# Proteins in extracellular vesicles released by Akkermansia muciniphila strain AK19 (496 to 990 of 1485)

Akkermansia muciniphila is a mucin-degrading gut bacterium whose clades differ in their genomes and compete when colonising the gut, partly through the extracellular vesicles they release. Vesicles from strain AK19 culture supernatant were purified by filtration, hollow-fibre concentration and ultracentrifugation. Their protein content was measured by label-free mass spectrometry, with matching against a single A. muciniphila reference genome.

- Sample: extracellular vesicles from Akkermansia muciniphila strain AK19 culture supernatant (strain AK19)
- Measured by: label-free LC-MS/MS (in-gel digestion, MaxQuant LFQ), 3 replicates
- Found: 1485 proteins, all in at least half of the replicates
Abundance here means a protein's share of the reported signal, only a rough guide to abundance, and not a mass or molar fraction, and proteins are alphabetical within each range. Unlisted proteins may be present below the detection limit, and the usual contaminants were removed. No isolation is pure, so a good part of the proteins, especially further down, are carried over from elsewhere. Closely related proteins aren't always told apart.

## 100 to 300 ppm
- folD Bifunctional protein FolD
- folE2 GTP cyclohydrolase FolE2
- hisC Histidinol-phosphate aminotransferase
- lpxA Acyl-[acyl-carrier-protein]--UDP-N-acetylglucosamine O-acyltransferase
- nrdR Transcriptional repressor NrdR
- ruvB Holliday junction branch migration complex subunit RuvB
- WP_012419511.1 amidophosphoribosyltransferase
- WP_012419521.1 DeoR/GlpR family DNA-binding transcription regulator
- WP_012419576.1 KpsF/GutQ family sugar-phosphate isomerase
- WP_012419642.1 ROK family protein
- WP_012419746.1 hypothetical protein
- WP_012419864.1 DNA polymerase III subunit beta
- WP_012419871.1 lipid A deacylase LpxR family protein
- WP_012419915.1 M42 family metallopeptidase
- WP_012419919.1 large conductance mechanosensitive channel protein MscL
- WP_012420110.1 adenosylhomocysteinase
- WP_012420453.1 hypothetical protein
- WP_012420465.1 phosphate acyltransferase
- WP_012420472.1 UDP-glucose/GDP-mannose dehydrogenase family protein
- WP_012420523.1 hypothetical protein
- WP_012420612.1 DNA-directed RNA polymerase subunit omega
- WP_012420626.1 adenylyltransferase/cytidyltransferase family protein
- WP_012420632.1 polyprenyl synthetase family protein
- WP_012420688.1 leucine--tRNA ligase
- WP_022196827.1 Gfo/Idh/MocA family oxidoreductase
- WP_022196944.1 Rrf2 family transcriptional regulator
- WP_022197022.1 50S ribosomal protein L9
- WP_022197037.1 hypothetical protein
- WP_022197188.1 ubiquinone/menaquinone biosynthesis methyltransferase
- WP_022197482.1 phosphoribosylanthranilate isomerase
- WP_022197928.1 hypothetical protein
- WP_022197949.1 polyprenyl synthetase family protein
- WP_022198052.1 ABC transporter ATP-binding protein
- WP_022198258.1 MotA/TolQ/ExbB proton channel family protein
- WP_022198472.1 DEAD/DEAH box helicase
- WP_022198475.1 GDSL-type esterase/lipase family protein
- WP_022198477.1 phosphoribosylformylglycinamidine cyclo-ligase
- WP_022198485.1 NUDIX domain-containing protein
- WP_022198536.1 hypothetical protein
- WP_022198784.1 carboxy terminal-processing peptidase
- WP_022396083.1 hypothetical protein
- WP_022396156.1 molecular chaperone DnaJ
- WP_022396311.1 translation elongation factor Ts
- WP_022396372.1 glycoside hydrolase family 16 protein
- WP_022396531.1 30S ribosomal protein S21
- WP_022396814.1 transketolase
- WP_022396832.1 acetylornithine transaminase
- WP_022396872.1 50S ribosomal protein L24
- WP_022396893.1 acyl carrier protein
- WP_022397507.1 saccharopine dehydrogenase family protein
- WP_022397588.1 Rne/Rng family ribonuclease
- WP_022397631.1 flotillin family protein
- WP_022397724.1 trypsin-like peptidase domain-containing protein
- WP_022397747.1 1,4-dihydroxy-2-naphthoyl-CoA synthase
- WP_022397790.1 50S ribosomal protein L23
- WP_022397800.1 DUF4982 domain-containing protein
- WP_022398067.1 dipeptidase
- WP_022398095.1 porphobilinogen synthase
- WP_031930669.1 TatD family hydrolase
- WP_031931506.1 hypothetical protein
- WP_046434818.1 6-phosphofructokinase
- WP_046435420.1 UMP kinase
- WP_046436999.1 polysaccharide biosynthesis tyrosine autokinase
- WP_046437120.1 prepilin-type N-terminal cleavage/methylation domain-containing protein
- WP_046437838.1 valine--tRNA ligase
- WP_065528798.1 carboxylating nicotinate-nucleotide diphosphorylase
- WP_065529188.1 hypothetical protein
- WP_087393348.1 preprotein translocase subunit SecA
- WP_094136915.1 F0F1 ATP synthase subunit alpha
- WP_094139541.1 phenylalanine--tRNA ligase subunit alpha
- WP_094139605.1 tryptophanase
- WP_094139953.1 alpha-L-fucosidase
- WP_102721034.1 isoleucine--tRNA ligase
- WP_102721049.1 phospho-sugar mutase
- WP_102721201.1 methionine adenosyltransferase
- WP_102721226.1 aminopeptidase P N-terminal domain-containing protein
- WP_102721369.1 ATP-dependent Clp protease ATP-binding subunit
- WP_102721379.1 ubiquinone/menaquinone biosynthesis methyltransferase
- WP_102721685.1 lysine--tRNA ligase
- WP_102721739.1 threonine--tRNA ligase
- WP_102721803.1 dihydrolipoyl dehydrogenase
- WP_102721805.1 beta-galactosidase
- WP_102721852.1 hypothetical protein
- WP_102721863.1 2,3-bisphosphoglycerate-independent phosphoglycerate mutase
- WP_102721907.1 quinone-dependent dihydroorotate dehydrogenase
- WP_102721947.1 bifunctional 3,4-dihydroxy-2-butanone-4-phosphate synthase/GTP cyclohydrolase II
- WP_102721951.1 replicative DNA helicase
- WP_102722039.1 7-cyano-7-deazaguanine synthase QueC
- WP_102722100.1 3-isopropylmalate dehydratase large subunit
- WP_102722197.1 tRNA (N6-isopentenyl adenosine(37)-C2)-methylthiotransferase MiaB
- WP_102722231.1 aconitate hydratase AcnA
- WP_102722594.1 N-acetyl-gamma-glutamyl-phosphate reductase
- WP_102722686.1 terpene cyclase/mutase family protein
- WP_102722767.1 hypothetical protein
- WP_102722832.1 NADH-quinone oxidoreductase subunit NuoF
- WP_102722859.1 phosphoribosylformylglycinamidine synthase subunit PurL
- WP_102722897.1 Asp-tRNA(Asn)/Glu-tRNA(Gln) amidotransferase subunit GatA
- WP_102728771.1 pyruvate carboxylase subunit B
- WP_102732006.1 haloacid dehalogenase-like hydrolase
- WP_102732570.1 thioredoxin family protein
- WP_102732923.1 preprotein translocase subunit SecY
- WP_102733058.1 2-enoyl thioester reductase domain-containing protein
- WP_102733322.1 phenylalanine--tRNA ligase subunit beta
- WP_102733329.1 sel1 repeat family protein
- WP_102733332.1 adenosylcobalamin-dependent ribonucleoside-diphosphate reductase
- WP_102733466.1 class I SAM-dependent methyltransferase
- WP_102733486.1 dihydrolipoyl dehydrogenase
- WP_102733532.1 pyruvate formate-lyase-activating protein
- WP_102733621.1 phosphoribosylaminoimidazolesuccinocarboxamide synthase
- WP_102733653.1 redox-regulated ATPase YchF
- WP_102734462.1 membrane protein insertase YidC
- WP_102734474.1 phosphoribosylglycinamide formyltransferase
- WP_102734532.1 NADH-quinone oxidoreductase subunit J
- WP_102734555.1 hypothetical protein
- WP_102734643.1 molecular chaperone HtpG
- WP_102734646.1 cysteine synthase A
- WP_102734694.1 bifunctional proline dehydrogenase/L-glutamate gamma-semialdehyde dehydrogenase
- WP_102734731.1 diaminopimelate epimerase
- WP_102734747.1 tRNA cyclic N6-threonylcarbamoyladenosine(37) synthase TcdA
- WP_102734784.1 CTP synthase
- WP_102734815.1 Asp-tRNA(Asn)/Glu-tRNA(Gln) amidotransferase subunit GatB
- WP_102734827.1 1-deoxy-D-xylulose-5-phosphate synthase
- WP_102734890.1 1-acyl-sn-glycerol-3-phosphate acyltransferase
- WP_102734938.1 undecaprenyldiphospho-muramoylpentapeptide beta-N-acetylglucosaminyltransferase
- WP_102734959.1 aminoglycoside phosphotransferase family protein
- WP_102734983.1 DUF3440 domain-containing protein
- WP_123051989.1 peptidylprolyl isomerase
- WP_128153375.1 rhodanese-like domain-containing protein
- WP_128153462.1 autotransporter outer membrane beta-barrel domain-containing protein
- WP_128153463.1 hypothetical protein
- WP_128153490.1 hypothetical protein
- WP_128153772.1 sulfite reductase subunit alpha
- WP_128153807.1 hypothetical protein
- WP_128153872.1 hypothetical protein
- WP_128153909.1 autotransporter domain-containing protein
- WP_128153916.1 hypothetical protein
- WP_128153957.1 ketoacyl-ACP synthase III
- WP_128157597.1 autotransporter-associated beta strand repeat-containing protein
- WP_128191237.1 Eco57I restriction-modification methylase domain-containing protein
- WP_146017920.1 ketoacyl-ACP synthase III
- WP_161994023.1 polysaccharide biosynthesis/export family protein
- WP_161994054.1 LicD family protein
- WP_161994061.1 L,D-transpeptidase
- WP_161994150.1 sialate O-acetylesterase
- WP_161994151.1 DNA methyltransferase
- WP_161994205.1 DUF3313 domain-containing protein
- WP_197736704.1 HDOD domain-containing protein
- WP_205597364.1 zinc metallopeptidase
- WP_232051399.1 bifunctional glutamate N-acetyltransferase/amino-acid acetyltransferase ArgJ
- WP_232051479.1 type I-C CRISPR-associated protein Cas8c/Csd1
- WP_240454372.1 uroporphyrinogen-III C-methyltransferase
- WP_240454376.1 sodium/solute symporter
- WP_249741872.1 ATP-dependent zinc metalloprotease FtsH

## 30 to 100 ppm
- acpP Acyl carrier protein
- Amuc_0017 Glycosyl hydrolase family 109 protein 1
- bioD ATP-dependent dethiobiotin synthetase BioD
- cysD Sulfate adenylyltransferase subunit 2
- fmt Methionyl-tRNA formyltransferase
- ftsH ATP-dependent zinc metalloprotease FtsH
- gpmI 2,3-bisphosphoglycerate-independent phosphoglycerate mutase
- hisF Imidazole glycerol phosphate synthase subunit HisF
- ispG 4-hydroxy-3-methylbut-2-en-1-yl diphosphate synthase (flavodoxin)
- leuC 3-isopropylmalate dehydratase large subunit
- miaB tRNA-2-methylthio-N(6)-dimethylallyladenosine synthase
- mnmA tRNA-specific 2-thiouridylase MnmA
- nuoB NADH-quinone oxidoreductase subunit B
- panC Pantothenate synthetase
- plsX Phosphate acyltransferase
- rimO Ribosomal protein uS12 methylthiotransferase RimO
- ruvC Crossover junction endodeoxyribonuclease RuvC
- WP_012419071.1 prephenate dehydratase
- WP_012419157.1 ROK family protein
- WP_012419159.1 metallophosphatase family protein
- WP_012419165.1 efflux transporter outer membrane subunit
- WP_012419368.1 ATP-binding protein
- WP_012419394.1 deoxycytidylate deaminase
- WP_012419432.1 thioredoxin-like domain-containing protein
- WP_012419486.1 hypothetical protein
- WP_012419578.1 terpene cyclase/mutase family protein
- WP_012419584.1 GreA/GreB family elongation factor
- WP_012419723.1 3-dehydroquinate synthase
- WP_012419820.1 SagB/ThcOx family dehydrogenase
- WP_012419834.1 3-isopropylmalate dehydrogenase
- WP_012419920.1 acetylornithine transaminase
- WP_012419934.1 transketolase
- WP_012419943.1 PepSY-like domain-containing protein
- WP_012419948.1 hypothetical protein
- WP_012419974.1 30S ribosomal protein S8
- WP_012420104.1 ankyrin repeat domain-containing protein
- WP_012420127.1 hypothetical protein
- WP_012420168.1 hypothetical protein
- WP_012420258.1 3-dehydroquinate synthase
- WP_012420286.1 hypothetical protein
- WP_012420424.1 hypothetical protein
- WP_012420527.1 SLC13 family permease
- WP_012420611.1 SsrA-binding protein SmpB
- WP_012420617.1 glycosyltransferase family 2 protein
- WP_012420618.1 prepilin-type N-terminal cleavage/methylation domain-containing protein
- WP_012420620.1 GspE/PulE family protein
- WP_012420714.1 nicotinate-nucleotide--dimethylbenzimidazole phosphoribosyltransferase
- WP_012420730.1 low molecular weight protein arginine phosphatase
- WP_012420745.1 succinate--CoA ligase subunit alpha
- WP_012420991.1 homoserine dehydrogenase
- WP_012421044.1 methylmalonyl Co-A mutase-associated GTPase MeaB
- WP_012421052.1 MarR family transcriptional regulator
- WP_012421163.1 transcriptional regulator
- WP_012421179.1 NADH-quinone oxidoreductase subunit C
- WP_012421188.1 M3 family metallopeptidase
- WP_022196953.1 aspartate kinase
- WP_022196978.1 UDP-N-acetylglucosamine 1-carboxyvinyltransferase
- WP_022196979.1 chorismate synthase
- WP_022197222.1 tyrosine recombinase
- WP_022197331.1 Mrp/NBP35 family ATP-binding protein
- WP_022197382.1 sodium ion-translocating decarboxylase subunit beta
- WP_022197422.1 6-carboxytetrahydropterin synthase
- WP_022197460.1 thioredoxin family protein
- WP_022197523.1 4-hydroxythreonine-4-phosphate dehydrogenase PdxA
- WP_022197535.1 HAD hydrolase-like protein
- WP_022197559.1 NAD(P)H-dependent oxidoreductase
- WP_022197784.1 ADP-glyceromanno-heptose 6-epimerase
- WP_022197816.1 diaminopimelate decarboxylase
- WP_022197849.1 GNAT family N-acetyltransferase
- WP_022197919.1 lipoyl synthase
- WP_022197930.1 prolipoprotein diacylglyceryl transferase
- WP_022197972.1 pantetheine-phosphate adenylyltransferase
- WP_022198011.1 DUF2851 family protein
- WP_022198018.1 hypothetical protein
- WP_022198152.1 lysine--tRNA ligase
- WP_022198214.1 hypothetical protein
- WP_022198256.1 phosphoribosylamine--glycine ligase
- WP_022198282.1 aspartate--tRNA ligase
- WP_022198295.1 dihydropteroate synthase
- WP_022198328.1 shikimate kinase
- WP_022198333.1 tRNA (guanosine(46)-N7)-methyltransferase TrmB
- WP_022198539.1 YdjY domain-containing protein
- WP_022198550.1 phosphoribosylformylglycinamidine synthase subunit PurL
- WP_022198594.1 flotillin family protein
- WP_022198758.1 molybdopterin-dependent oxidoreductase
- WP_022198766.1 riboflavin synthase
- WP_022198810.1 carboxynorspermidine decarboxylase
- WP_022198845.1 tryptophan synthase subunit beta
- WP_022395924.1 hypothetical protein
- WP_022395928.1 hypothetical protein
- WP_022395955.1 acyl-CoA carboxylase subunit beta
- WP_022396048.1 cysteine synthase A
- WP_022396095.1 3-isopropylmalate dehydrogenase
- WP_022396154.1 HAD hydrolase-like protein
- WP_022396205.1 NAD(P)H-dependent oxidoreductase
- WP_022396370.1 translational GTPase TypA
- WP_022396393.1 prepilin-type N-terminal cleavage/methylation domain-containing protein
- WP_022396473.1 phosphopantothenoylcysteine decarboxylase
- WP_022396528.1 MFS transporter
- WP_022396544.1 ABC transporter ATP-binding protein
- WP_022396583.1 hypothetical protein
- WP_022396588.1 carbamoyl-phosphate synthase large subunit
- WP_022396626.1 DNA-directed RNA polymerase subunit omega
- WP_022396630.1 glycosyltransferase
- WP_022396731.1 6-phosphofructokinase
- WP_022396831.1 amino acid-binding ACT
- WP_022396929.1 TolC family protein
- WP_022397001.1 ParA family protein
- WP_022397250.1 sodium-translocating pyrophosphatase
- WP_022397271.1 TIGR00730 family Rossman fold protein
- WP_022397290.1 valine--pyruvate transaminase
- WP_022397339.1 orotate phosphoribosyltransferase
- WP_022397351.1 AAA family ATPase
- WP_022397357.1 hypothetical protein
- WP_022397497.1 tyrosine--tRNA ligase
- WP_022397519.1 ABC transporter ATP-binding protein/permease
- WP_022397580.1 hypothetical protein
- WP_022397714.1 undecaprenyldiphospho-muramoylpentapeptide beta-N-acetylglucosaminyltransferase
- WP_022397789.1 50S ribosomal protein L4
- WP_022397813.1 tRNA guanosine(34) transglycosylase Tgt
- WP_022397992.1 efflux RND transporter permease subunit
- WP_022398201.1 lipoyl synthase
- WP_022398325.1 preQ(1) synthase
- WP_031930704.1 cysteine--tRNA ligase
- WP_031930731.1 FAD-dependent oxidoreductase
- WP_031931318.1 metallophosphatase family protein
- WP_031931484.1 DedA family protein
- WP_042447583.1 diadenylate cyclase CdaA
- WP_042447604.1 hypothetical protein
- WP_042448113.1 signal peptidase I
- WP_042449043.1 Holliday junction branch migration protein RuvA
- WP_046434442.1 polyphosphate kinase 1
- WP_046435710.1 His-Xaa-Ser system radical SAM maturase HxsB
- WP_046436036.1 nucleotidyl transferase AbiEii/AbiGii toxin family protein
- WP_046437406.1 ATP-dependent chaperone ClpB
- WP_046437574.1 LL-diaminopimelate aminotransferase
- WP_046437680.1 sodium/solute symporter
- WP_046437926.1 glutamate decarboxylase
- WP_046437962.1 pyruvate kinase
- WP_051729148.1 efflux RND transporter periplasmic adaptor subunit
- WP_065529034.1 ferritin
- WP_084042723.1 alanine racemase
- WP_087393658.1 glycosyltransferase
- WP_094137231.1 E3 binding domain-containing protein
- WP_094137889.1 hypothetical protein
- WP_094139288.1 phosphopantothenoylcysteine decarboxylase
- WP_094139304.1 replicative DNA helicase
- WP_094139357.1 glycosyltransferase
- WP_094140099.1 histidinol dehydrogenase
- WP_094140457.1 Mur ligase family protein
- WP_094140461.1 hypothetical protein
- WP_094140775.1 3-methyl-2-oxobutanoate hydroxymethyltransferase
- WP_102713851.1 sodium ion-translocating decarboxylase subunit beta
- WP_102720997.1 CDP-diacylglycerol--serine O-phosphatidyltransferase
- WP_102721017.1 insulinase family protein
- WP_102721066.1 ParB/RepB/Spo0J family partition protein
- WP_102721071.1 hypothetical protein
- WP_102721140.1 succinate dehydrogenase cytochrome b subunit
- WP_102721232.1 dihydroxy-acid dehydratase
- WP_102721396.1 proline--tRNA ligase
- WP_102721503.1 hypothetical protein
- WP_102721514.1 histidinol-phosphate transaminase
- WP_102721516.1 family 20 glycosylhydrolase
- WP_102721564.1 YebC/PmpR family DNA-binding transcriptional regulator
- WP_102721703.1 asparagine--tRNA ligase
- WP_102721714.1 glycine--tRNA ligase
- WP_102721767.1 histidinol dehydrogenase
- WP_102721840.1 leucine--tRNA ligase
- WP_102721845.1 HDIG domain-containing protein
- WP_102721943.1 glutamate-1-semialdehyde 2,1-aminomutase
- WP_102721950.1 23S rRNA (adenine(2503)-C(2))-methyltransferase RlmN
- WP_102722042.1 glutamate--tRNA ligase
- WP_102722053.1 UDP-N-acetylglucosamine 1-carboxyvinyltransferase
- WP_102722055.1 hypothetical protein
- WP_102722098.1 serine protease
- WP_102722102.1 UDP-N-acetylmuramate--L-alanine ligase
- WP_102722106.1 UDP-N-acetylmuramoyl-L-alanyl-D-glutamate--2,6-diaminopimelate ligase
- WP_102722147.1 NAD(+) synthase
- WP_102722157.1 phosphoribosyl-AMP cyclohydrolase
- WP_102722167.1 lysophospholipid acyltransferase family protein
- WP_102722259.1 citramalate synthase
- WP_102722317.1 phenylalanine--tRNA ligase subunit beta
- WP_102722487.1 serine--tRNA ligase
- WP_102722544.1 peptidyl-prolyl cis-trans isomerase
- WP_102722662.1 glycine cleavage system aminomethyltransferase GcvT
- WP_102722727.1 SpoIIE family protein phosphatase
- WP_102722798.1 glutamine synthetase III
- WP_102722805.1 hypothetical protein
- WP_102726523.1 terpene cyclase/mutase family protein
- WP_102731956.1 flavin reductase family protein
- WP_102732034.1 hypothetical protein
- WP_102732198.1 valine--pyruvate transaminase
- WP_102732332.1 squalene/phytoene synthase family protein
- WP_102732438.1 BatD family protein
- WP_102732460.1 threonine--tRNA ligase
- WP_102732485.1 asparagine--tRNA ligase
- WP_102732572.1 C-GCAxxG-C-C family protein
- WP_102732635.1 NAD(P)-dependent oxidoreductase
- WP_102732922.1 septal ring lytic transglycosylase RlpA family protein
- WP_102733060.1 sugar phosphate nucleotidyltransferase
- WP_102733284.1 hypothetical protein
- WP_102733311.1 hypothetical protein
- WP_102733383.1 phosphomethylpyrimidine synthase ThiC
- WP_102733488.1 beta-galactosidase
- WP_102733494.1 His-Xaa-Ser system radical SAM maturase HxsC
- WP_102733537.1 aldo/keto reductase
- WP_102733538.1 hypothetical protein
- WP_102733606.1 methyltransferase domain-containing protein
- WP_102733613.1 endonuclease III
- WP_102733620.1 hypothetical protein
- WP_102733637.1 adenosylmethionine--8-amino-7-oxononanoate transaminase
- WP_102733641.1 SufD family Fe-S cluster assembly protein
- WP_102733642.1 Fe-S cluster assembly protein SufB
- WP_102733698.1 M42 family metallopeptidase
- WP_102733699.1 serine O-acetyltransferase
- WP_102733707.1 L-threonylcarbamoyladenylate synthase
- WP_102733960.1 alpha-galactosidase
- WP_102733961.1 hypothetical protein
- WP_102733974.1 efflux RND transporter periplasmic adaptor subunit
- WP_102734060.1 type I-C CRISPR-associated protein Cas5c
- WP_102734088.1 AAA family ATPase
- WP_102734093.1 NAD(P)H-dependent oxidoreductase
- WP_102734112.1 DUF1848 domain-containing protein
- WP_102734117.1 galactose mutarotase
- WP_102734160.1 GDP-L-fucose synthase
- WP_102734186.1 hypothetical protein
- WP_102734220.1 Hsp33 family molecular chaperone HslO
- WP_102734226.1 DNA methyltransferase
- WP_102734315.1 N-acetylmuramoyl-L-alanine amidase
- WP_102734382.1 DEAD/DEAH box helicase
- WP_102734415.1 tRNA (adenosine(37)-N6)-threonylcarbamoyltransferase complex transferase subunit TsaD
- WP_102734420.1 sulfatase
- WP_102734429.1 transcription termination factor Rho
- WP_102734445.1 hypothetical protein
- WP_102734457.1 putative manganese-dependent inorganic diphosphatase
- WP_102734469.1 hypothetical protein
- WP_102734477.1 DNA gyrase subunit A
- WP_102734484.1 8-amino-7-oxononanoate synthase
- WP_102734525.1 hypothetical protein
- WP_102734558.1 tetratricopeptide repeat protein
- WP_102734559.1 tetratricopeptide repeat protein
- WP_102734567.1 1-deoxy-D-xylulose-5-phosphate reductoisomerase
- WP_102734570.1 UTP--glucose-1-phosphate uridylyltransferase
- WP_102734585.1 DUF3737 family protein
- WP_102734589.1 class I SAM-dependent rRNA methyltransferase
- WP_102734596.1 extracellular solute-binding protein
- WP_102734602.1 glycosyltransferase
- WP_102734627.1 tetratricopeptide repeat protein
- WP_102734631.1 methionine synthase
- WP_102734639.1 pyrroline-5-carboxylate reductase
- WP_102734647.1 thiamine phosphate synthase
- WP_102734654.1 thymidylate synthase
- WP_102734702.1 DUF6288 domain-containing protein
- WP_102734717.1 excinuclease ABC subunit UvrA
- WP_102734772.1 arylsulfatase
- WP_102734794.1 ABC transporter permease
- WP_102734806.1 alpha/beta hydrolase
- WP_102734814.1 single-strand selective monofunctional uracil-DNA glycosylase
- WP_102734882.1 hypothetical protein
- WP_102734926.1 helicase-related protein
- WP_102734934.1 UDP-N-acetylmuramoyl-L-alanyl-D-glutamate--2,6-diaminopimelate ligase
- WP_102734936.1 LysM peptidoglycan-binding domain-containing protein
- WP_102734940.1 trypsin-like peptidase domain-containing protein
- WP_102734941.1 serine protease
- WP_102734947.1 UDP-N-acetylmuramate:L-alanyl-gamma-D-glutamyl-meso-diaminopimelate ligase
- WP_102734956.1 HAD hydrolase-like protein
- WP_102734957.1 FHA domain-containing protein
- WP_102734958.1
- WP_102735008.1 ornithine carbamoyltransferase
- WP_102736228.1 2-iminoacetate synthase ThiH
- WP_102736230.1 dihydroxy-acid dehydratase
- WP_102739549.1 hypothetical protein
- WP_102741914.1 sugar transferase
- WP_128153459.1 hypothetical protein
- WP_128153485.1 hypothetical protein
- WP_128153698.1 phospho-sugar mutase
- WP_128153703.1 hypothetical protein
- WP_128153706.1 RHS repeat protein
- WP_128153718.1 hypothetical protein
- WP_128153744.1 hypothetical protein
- WP_128153745.1 bifunctional 3,4-dihydroxy-2-butanone-4-phosphate synthase/GTP cyclohydrolase II
- WP_128153747.1 signal recognition particle-docking protein FtsY
- WP_128153748.1 23S rRNA (adenine(2503)-C(2))-methyltransferase RlmN
- WP_128153803.1 restriction endonuclease subunit S
- WP_128153805.1 type I restriction endonuclease subunit R
- WP_128153819.1 carbon starvation protein A
- WP_128153831.1 peptidylprolyl isomerase
- WP_128153840.1 aminopeptidase P N-terminal domain-containing protein
- WP_128153846.1 hypothetical protein
- WP_128153847.1 hypothetical protein
- WP_128153880.1 tetratricopeptide repeat protein
- WP_128153934.1 hypothetical protein
- WP_128157538.1 glutamine--tRNA ligase/YqeY domain fusion protein
- WP_128191232.1 hypothetical protein
- WP_128191248.1 hypothetical protein
- WP_146018153.1 hypothetical protein
- WP_146018232.1 PDZ domain-containing protein
- WP_157738277.1 AMP-binding protein
- WP_161994030.1 MBL fold metallo-hydrolase
- WP_161994034.1 shikimate dehydrogenase
- WP_161994037.1 aminodeoxychorismate/anthranilate synthase component II
- WP_161994046.1 thioredoxin family protein
- WP_161994066.1 mitochondrial fission ELM1 family protein
- WP_161994077.1 peptidylprolyl isomerase
- WP_161994081.1 thioredoxin-like domain-containing protein
- WP_161994083.1 MFS transporter
- WP_161994089.1 TIGR00730 family Rossman fold protein
- WP_161994093.1 ankyrin repeat domain-containing protein
- WP_161994106.1 glycosyltransferase family 4 protein
- WP_161994107.1 glycosyltransferase family 4 protein
- WP_161994117.1 DNA polymerase III subunit delta
- WP_161994145.1 NAD(+)/NADH kinase
- WP_161994156.1 glycoside hydrolase N-terminal domain-containing protein
- WP_162000099.1 hypothetical protein
- WP_162000107.1 glycoside hydrolase
- WP_162610401.1 tetratricopeptide repeat protein
- WP_180970935.1 autotransporter outer membrane beta-barrel domain-containing protein
- WP_180970943.1 4-alpha-glucanotransferase
- WP_180971021.1 MBL fold metallo-hydrolase
- WP_180971049.1 Fe-S cluster assembly protein SufB
- WP_180971079.1 TonB-dependent receptor
- WP_180971099.1 GreA/GreB family elongation factor
- WP_180971131.1 bifunctional hydroxymethylpyrimidine kinase/phosphomethylpyrimidine kinase
- WP_180971284.1 hypothetical protein
- WP_197736719.1 peptide chain release factor 2
- WP_205575913.1 hypothetical protein
- WP_206627326.1 sugar O-acetyltransferase
- WP_232051377.1 thiamine pyrophosphate-dependent enzyme
- WP_232051378.1 uroporphyrinogen-III C-methyltransferase
- WP_232051400.1 polymer-forming cytoskeletal protein
- WP_232051438.1 tyrosine--tRNA ligase
- WP_232051462.1 16S rRNA (cytosine(1402)-N(4))-methyltransferase RsmH
- WP_237973599.1 dipeptidase
- WP_238623590.1 L-aspartate oxidase
- WP_240454302.1 molybdopterin-dependent oxidoreductase
- WP_240454305.1 biosynthetic-type acetolactate synthase large subunit
- WP_240454312.1 DedA family protein
- WP_240454355.1 hypothetical protein
- WP_240454377.1 methionyl-tRNA formyltransferase
- WP_240454384.1 alanine--tRNA ligase
- WP_240454389.1 DEAD/DEAH box helicase
- WP_260734473.1 NADH-quinone oxidoreductase subunit H